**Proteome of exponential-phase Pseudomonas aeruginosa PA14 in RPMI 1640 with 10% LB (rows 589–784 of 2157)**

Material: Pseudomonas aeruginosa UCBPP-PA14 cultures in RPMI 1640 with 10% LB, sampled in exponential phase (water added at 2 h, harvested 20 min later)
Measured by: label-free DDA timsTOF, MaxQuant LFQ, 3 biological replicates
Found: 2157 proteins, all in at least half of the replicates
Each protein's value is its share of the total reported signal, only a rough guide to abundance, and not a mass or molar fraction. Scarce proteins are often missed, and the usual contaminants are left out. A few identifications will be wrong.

| rank | gene | description | share (%) | detected in |
| --- | --- | --- | --- | --- |
| 589 | PA14_70930 | Putative long-chain acyl-CoA thioester hydrolase | 0.029 | 3/3 |
| 590 | metY | Homocysteine synthase | 0.029 | 3/3 |
| 591 | clpB | Chaperone protein ClpB | 0.029 | 3/3 |
| 592 | PA14_41970 | Macro domain-containing protein | 0.029 | 3/3 |
| 593 | gdhB | Glutamate dehydrogenase | 0.029 | 3/3 |
| 594 | PA14_73120 | Putative periplasmic transport protein | 0.029 | 3/3 |
| 595 | glk | Glucokinase | 0.029 | 3/3 |
| 596 | pxpA | 5-oxoprolinase subunit A | 0.029 | 3/3 |
| 597 | dgcP | Diguanylate cyclase DgcP | 0.028 | 3/3 |
| 598 | PA14_71030 | Putative glycine betaine/L-proline ABC transporter, periplasmic component | 0.028 | 3/3 |
| 599 | PA14_25210 | Probable S-methyl-5-thioinosine phosphorylase | 0.028 | 3/3 |
| 600 | hutU | Urocanate hydratase | 0.028 | 3/3 |
| 601 | PA14_47550 | Glutathione peroxidase | 0.028 | 3/3 |
| 602 | PA14_26670 | Biotin carboxylase | 0.028 | 3/3 |
| 603 | lptE | LPS-assembly lipoprotein LptE | 0.028 | 3/3 |
| 604 | rsfS | Ribosomal silencing factor RsfS | 0.028 | 3/3 |
| 605 | sdhB | Succinate dehydrogenase (B subunit) | 0.028 | 3/3 |
| 606 | tyrZ | Tyrosine--tRNA ligase | 0.028 | 3/3 |
| 607 | qor | Quinone oxidoreductase | 0.028 | 3/3 |
| 608 | PA14_04730 | Probable gamma-glutamyltranspeptidase | 0.028 | 3/3 |
| 609 | PA14_56870 | DUF1513 domain-containing protein | 0.028 | 3/3 |
| 610 | PA14_42820 | Putative hydrolase, isochorismatase family | 0.027 | 3/3 |
| 611 | maf-1 | 7-methyl-GTP pyrophosphatase | 0.027 | 3/3 |
| 612 | fliN | Flagellar motor switch protein FliN | 0.027 | 3/3 |
| 613 | prfB | Peptide chain release factor 2 | 0.027 | 3/3 |
| 614 | btuE | Glutathione peroxidase | 0.027 | 3/3 |
| 615 | prfC | Peptide chain release factor 3 | 0.027 | 3/3 |
| 616 | pagL | Lipid A deacylase | 0.027 | 3/3 |
| 617 | mxaA | Putative non-ribosomal peptide synthetase | 0.027 | 2/3 |
| 618 | pta | Phosphate acetyltransferase | 0.027 | 3/3 |
| 619 | PA14_12300 | Putative Mg2+ and Co2+ transporter CorC | 0.027 | 3/3 |
| 620 | amiE | Aliphatic amidase | 0.026 | 3/3 |
| 621 | PA14_24610 | Putative hydrolase | 0.026 | 3/3 |
| 622 | PA14_69010 | UPF0149 protein PA14_69010 | 0.026 | 3/3 |
| 623 | nudE | Putative DP compound hydrolase | 0.026 | 3/3 |
| 624 | PA14_52610 | Possible threonine aldolase | 0.026 | 3/3 |
| 625 | PA14_21440 | Putative HIT family protein | 0.026 | 3/3 |
| 626 | glmS | Glutamine--fructose-6-phosphate aminotransferase [isomerizing] | 0.026 | 3/3 |
| 627 | PA14_17670 | Putative DNA-binding response regulator, LuxR family | 0.026 | 3/3 |
| 628 | PA14_51980 | Arsenate reductase | 0.026 | 3/3 |
| 629 | grx | Glutaredoxin | 0.026 | 3/3 |
| 630 | ribF | Riboflavin biosynthesis protein | 0.026 | 3/3 |
| 631 | rimP | Ribosome maturation factor RimP | 0.026 | 3/3 |
| 632 | folX | D-erythro-7,8-dihydroneopterin triphosphate epimerase | 0.026 | 3/3 |
| 633 | pdxB | Erythronate-4-phosphate dehydrogenase | 0.025 | 3/3 |
| 634 | oprH | PhoP/Q and low Mg2+ inducible outer membrane prote | 0.025 | 3/3 |
| 635 | gloA1 | Lactoylglutathione lyase | 0.025 | 3/3 |
| 636 | leuS | Leucine--tRNA ligase | 0.025 | 3/3 |
| 637 | hisS | Histidine--tRNA ligase | 0.025 | 3/3 |
| 638 | icsA | Iron-binding protein IscA | 0.025 | 3/3 |
| 639 | PA14_12110 | UPF0250 protein PA14_12110 | 0.025 | 3/3 |
| 640 | PA14_31850 | Putative protease | 0.025 | 3/3 |
| 641 | aotO | Succinylglutamate desuccinylase/Aspartoacylase catalytic domain-containing protein | 0.025 | 3/3 |
| 642 | purM | Phosphoribosylformylglycinamidine cyclo-ligase | 0.025 | 3/3 |
| 643 | PA14_72220 | Amino acid abc transporter substrate-binding paat family protein | 0.025 | 3/3 |
| 644 | pncB2 | Nicotinate phosphoribosyltransferase | 0.025 | 3/3 |
| 645 | PA14_47120 | Carboxypeptidase regulatory-like domain-containing protein | 0.025 | 3/3 |
| 646 | PA14_70360 | DUF4124 domain-containing protein | 0.025 | 3/3 |
| 647 | PA14_03090 | Putative CBS domain | 0.025 | 3/3 |
| 648 | minE | Cell division topological specificity factor | 0.025 | 3/3 |
| 649 | ychF | Ribosome-binding ATPase YchF | 0.024 | 3/3 |
| 650 | cc4 | Cytochrome c4 | 0.024 | 3/3 |
| 651 | PA14_69780 | YjbQ family protein | 0.024 | 3/3 |
| 652 | PA14_06640 | Putative acyl-CoA dehydrogenase | 0.024 | 3/3 |
| 653 | ihfA | Integration host factor subunit alpha | 0.024 | 3/3 |
| 654 | ispB | Octylprenyl diphosphate synthase | 0.024 | 3/3 |
| 655 | tnpT | Cointegrate resolution protein T | 0.024 | 3/3 |
| 656 | PA14_15120 | Putative membrane or periplasmic protein | 0.024 | 3/3 |
| 657 | PA14_24880 | Putative lipoprotein | 0.023 | 3/3 |
| 658 | clpP | ATP-dependent Clp protease proteolytic subunit | 0.023 | 3/3 |
| 659 | speD | S-adenosylmethionine decarboxylase proenzyme | 0.023 | 3/3 |
| 660 | map | Methionine aminopeptidase | 0.023 | 3/3 |
| 661 | yciL | Pseudouridine synthase | 0.023 | 3/3 |
| 662 | fis | DNA-binding protein Fis | 0.023 | 3/3 |
| 663 | PA14_08500 | Putative integral membrane protein | 0.023 | 3/3 |
| 664 | PA14_07550 | GatB/YqeY domain-containing protein | 0.023 | 3/3 |
| 665 | PA14_19610 | SMc04008-like domain-containing protein | 0.023 | 3/3 |
| 666 | ppk | Polyphosphate kinase | 0.023 | 3/3 |
| 667 | cheW | Putative purine-binding chemotaxis protein CheW | 0.023 | 3/3 |
| 668 | dapF | Diaminopimelate epimerase | 0.023 | 3/3 |
| 669 | PA14_13990 | Putative amino acid ABC transporter | 0.023 | 3/3 |
| 670 | PA14_30090 | Putative acyltransferase | 0.023 | 3/3 |
| 671 | PA14_66800 | GBBH-like_N domain-containing protein | 0.023 | 3/3 |
| 672 | nrdB | Ribonucleoside-diphosphate reductase subunit beta | 0.023 | 3/3 |
| 673 | pdxY | Pyridoxal kinase PdxY | 0.022 | 3/3 |
| 674 | nosZ | Nitrous-oxide reductase | 0.022 | 3/3 |
| 675 | PA14_23720 | Putative translation initiation inhibitor | 0.022 | 3/3 |
| 676 | lysS | Lysine--tRNA ligase | 0.022 | 3/3 |
| 677 | gpmI | 2,3-bisphosphoglycerate-independent phosphoglycerate mutase | 0.022 | 3/3 |
| 678 | modA | Molybdate-binding periplasmic protein modA | 0.022 | 3/3 |
| 679 | orfH | UDP-N-acetyl-D-mannosaminuronate dehydrogenase | 0.022 | 3/3 |
| 680 | bdhA | 3-hydroxybutyrate dehydrogenase | 0.022 | 3/3 |
| 681 | parB | Probable chromosome-partitioning protein ParB | 0.022 | 3/3 |
| 682 | argE | Acetylornithine deacetylase | 0.022 | 3/3 |
| 683 | PA14_04710 | Lipoprotein | 0.022 | 3/3 |
| 684 | minD | Cell division inhibitor MinD | 0.022 | 3/3 |
| 685 | PA14_57480 | Putative lipoprotein | 0.022 | 3/3 |
| 686 | PA14_54620 | Probable aldehyde dehydrogenase | 0.022 | 3/3 |
| 687 | orfK | Putative UDP-N-acetylglucosamine 2-epimerase | 0.022 | 3/3 |
| 688 | trpB | Tryptophan synthase beta chain | 0.022 | 3/3 |
| 689 | PA14_19210 | Putative dihydrofolate reductase | 0.022 | 3/3 |
| 690 | csdA | Putative cysteine sulfinate desulfinase | 0.022 | 3/3 |
| 691 | hprA | Glycerate dehydrogenase | 0.021 | 3/3 |
| 692 | PA14_49920 | Uncharacterized protein | 0.021 | 3/3 |
| 693 | ispG | 4-hydroxy-3-methylbut-2-en-1-yl diphosphate synthase (flavodoxin) | 0.021 | 3/3 |
| 694 | purU1 | Formyltetrahydrofolate deformylase | 0.021 | 3/3 |
| 695 | PA14_70170 | (S)-ureidoglycine aminohydrolase cupin domain-containing protein | 0.021 | 3/3 |
| 696 | PA14_16970 | Putative arsenate reductase, glutaredoxin family | 0.021 | 3/3 |
| 697 | PA14_49660 | SCP domain-containing protein | 0.021 | 3/3 |
| 698 | nadC | Quinolinate phosphoribosyltransferase [decarboxylating] | 0.021 | 3/3 |
| 699 | PA14_53500 | OmpA-like domain-containing protein | 0.021 | 3/3 |
| 700 | PA14_15870 | Putative acetyltransferase | 0.021 | 3/3 |
| 701 | ylbA | Uncharacterized protein | 0.021 | 3/3 |
| 702 | PA14_41690 | Zn_protease domain-containing protein | 0.021 | 3/3 |
| 703 | purH | Bifunctional purine biosynthesis protein PurH | 0.021 | 3/3 |
| 704 | apaH | Bis(5'-nucleosyl)-tetraphosphatase, symmetrical | 0.021 | 3/3 |
| 705 | PA14_47450 | YcgL domain-containing protein PA14_47450 | 0.021 | 3/3 |
| 706 | rpoD | RNA polymerase sigma factor RpoD | 0.021 | 3/3 |
| 707 | smpB | SsrA-binding protein | 0.021 | 3/3 |
| 708 | lpxC | UDP-3-O-acyl-N-acetylglucosamine deacetylase | 0.021 | 3/3 |
| 709 | lon | Lon protease | 0.021 | 3/3 |
| 710 | dcd2 | Putative deoxycytidine deaminase | 0.02 | 3/3 |
| 711 | fdx2 | 2Fe-2S ferredoxin | 0.02 | 3/3 |
| 712 | PA14_11130 | Putative short chain dehydrogenase | 0.02 | 3/3 |
| 713 | PA14_44780 | Putative transcriptional regulator | 0.02 | 3/3 |
| 714 | waaC | Lipopolysaccharide heptosyltransferase I | 0.02 | 3/3 |
| 715 | PA14_48750 | Putative redox protein | 0.02 | 3/3 |
| 716 | PA14_50500 | Acetyl-CoA carboxylase alpha subunit | 0.02 | 3/3 |
| 717 | PA14_14020 | Putative ornithine cyclodeaminase | 0.02 | 3/3 |
| 718 | PA14_15590 | DEAD/DEAH-box helicase domain-containing protein | 0.02 | 3/3 |
| 719 | dsbG | Thiol:disulfide interchange protein | 0.02 | 3/3 |
| 720 | mazG | Uncharacterized protein | 0.02 | 3/3 |
| 721 | PA14_69590 | Putative ABC-type amino acid transporter | 0.02 | 3/3 |
| 722 | PA14_55710 | Putative lipoate-protein ligase | 0.02 | 3/3 |
| 723 | ydjA | Putative NAD(P)H nitroreductase | 0.02 | 3/3 |
| 724 | ubiG | Ubiquinone biosynthesis O-methyltransferase | 0.02 | 3/3 |
| 725 | napA | Periplasmic nitrate reductase | 0.02 | 3/3 |
| 726 | moeA2 | Molybdopterin molybdenumtransferase | 0.02 | 3/3 |
| 727 | PA14_16790 | Putative transcriptional regulator, tetR family | 0.02 | 3/3 |
| 728 | PA14_12330 | PhoH family protein | 0.02 | 3/3 |
| 729 | fruR | Catabolite repressor/activator | 0.02 | 3/3 |
| 730 | atpF | ATP synthase subunit b | 0.019 | 3/3 |
| 731 | PA14_19600 | HopJ type III effector protein | 0.019 | 3/3 |
| 732 | piuA | Putative outer membrane ferric siderophore receptor | 0.019 | 3/3 |
| 733 | PA14_20770 | STAS-domain containing protein PA14_20770 | 0.019 | 3/3 |
| 734 | serB | O-phosphoserine phosphohydrolase | 0.019 | 3/3 |
| 735 | PA14_52020 | DUF2066 domain-containing protein | 0.019 | 3/3 |
| 736 | PA14_13500 | Putative D-isomer specific 2-hydroxyacid dehydroge | 0.019 | 3/3 |
| 737 | flgE | Flagellar hook protein FlgE | 0.019 | 3/3 |
| 738 | cinA | Putative competence-damaged protein | 0.019 | 3/3 |
| 739 | PA14_25800 | Putative transcriptional regulator, TetR family | 0.019 | 3/3 |
| 740 | ppiD | Peptidylprolyl isomerase | 0.019 | 3/3 |
| 741 | PA14_12740 | DUF2076 domain-containing protein | 0.019 | 3/3 |
| 742 | PA14_24580 | HTH cro/C1-type domain-containing protein | 0.019 | 3/3 |
| 743 | PA14_01240 | Carbonic anhydrase | 0.019 | 3/3 |
| 744 | PA14_30100 | JmjC domain-containing protein | 0.019 | 3/3 |
| 745 | valS | Valine--tRNA ligase | 0.019 | 3/3 |
| 746 | ycfH | Putative deoxyribonuclease, TatD family | 0.019 | 3/3 |
| 747 | algQ | Alginate regulatory protein AlgQ | 0.019 | 3/3 |
| 748 | PA14_39070 | Peptidase inhibitor I78 family protein | 0.019 | 3/3 |
| 749 | rho | Transcription termination factor Rho | 0.018 | 3/3 |
| 750 | rpmE2 | Large ribosomal subunit protein bL31B | 0.018 | 3/3 |
| 751 | ohr | Organic hydroperoxide resistance protein | 0.018 | 3/3 |
| 752 | glpE | Thiosulfate sulfurtransferase GlpE | 0.018 | 3/3 |
| 753 | PA14_54490 | HDOD domain-containing protein | 0.018 | 3/3 |
| 754 | purT | Formate-dependent phosphoribosylglycinamide formyltransferase | 0.018 | 3/3 |
| 755 | fabZ | 3-hydroxyacyl-[acyl-carrier-protein] dehydratase FabZ | 0.018 | 3/3 |
| 756 | mqoB | Probable malate:quinone oxidoreductase | 0.018 | 3/3 |
| 757 | cysS | Cysteine--tRNA ligase | 0.018 | 3/3 |
| 758 | PA14_24675 | Methyltrans_SAM domain-containing protein | 0.018 | 3/3 |
| 759 | PA14_43600 | Putative thioesterase | 0.018 | 3/3 |
| 760 | PA14_67640 | DUF4124 domain-containing protein | 0.018 | 3/3 |
| 761 | PA14_11320 | DUF2796 domain-containing protein | 0.018 | 3/3 |
| 762 | rlmD | 23S rRNA (uracil(1939)-C(5))-methyltransferase RlmD | 0.018 | 3/3 |
| 763 | PA14_58300 | Putative DNA-binding response regulator | 0.018 | 3/3 |
| 764 | yciI | Putative cytoplasmic protein | 0.018 | 3/3 |
| 765 | PA14_08420 | Putative HIT family protein | 0.018 | 3/3 |
| 766 | pyrG | CTP synthase | 0.018 | 3/3 |
| 767 | PA14_69980 | Putative transcriptional regulator | 0.018 | 3/3 |
| 768 | rhlB | ATP-dependent RNA helicase RhlB | 0.018 | 3/3 |
| 769 | ettA | Energy-dependent translational throttle protein EttA | 0.018 | 3/3 |
| 770 | pilF | Type 4 fimbrial biogenesis protein PilF | 0.017 | 3/3 |
| 771 | rimM | Ribosome maturation factor RimM | 0.017 | 3/3 |
| 772 | glmM | Phosphoglucosamine mutase | 0.017 | 3/3 |
| 773 | PA14_04180 | Stress-induced protein YgiW | 0.017 | 2/3 |
| 774 | aroF-1 | Phospho-2-dehydro-3-deoxyheptonate aldolase | 0.017 | 3/3 |
| 775 | PA14_25840 | Electron transfer flavoprotein-ubiquinone oxidoreductase | 0.017 | 3/3 |
| 776 | PA14_30800 | Putative nitroreductase | 0.017 | 3/3 |
| 777 | iutA | Putative TonB-dependent receptor | 0.017 | 3/3 |
| 778 | PA14_51190 | Thiolase C-terminal domain-containing protein | 0.017 | 3/3 |
| 779 | PA14_71840 | Outer membrane assembly lipoprotein YfiO | 0.017 | 3/3 |
| 780 | rnhA | Ribonuclease H | 0.017 | 3/3 |
| 781 | mtnC | Enolase-phosphatase E1 | 0.017 | 3/3 |
| 782 | PA14_50630 | Lipoprotein | 0.017 | 3/3 |
| 783 | algU | RNA polymerase sigma factor | 0.017 | 3/3 |
| 784 | pfpI | Protease PfpI | 0.017 | 3/3 |